# Cavia porcellus Steroid receptor RNA activator 1 (SRA1)

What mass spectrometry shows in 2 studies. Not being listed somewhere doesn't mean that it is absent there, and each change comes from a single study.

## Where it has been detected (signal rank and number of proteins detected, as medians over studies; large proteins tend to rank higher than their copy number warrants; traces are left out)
- sclera; no. 3400 of 6100 (1 study)
- retina; no. 3900 of 6600 (1 study)
- choroid; no. 4600 of 6700 (1 study)

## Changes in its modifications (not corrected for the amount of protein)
- S239 phosphorylation (XP_023416276.1): aortic constriction plus isoproterenol heart failure vs sham control — left ventricle free wall of guinea pig hearts — 1.5-fold higher (n=4)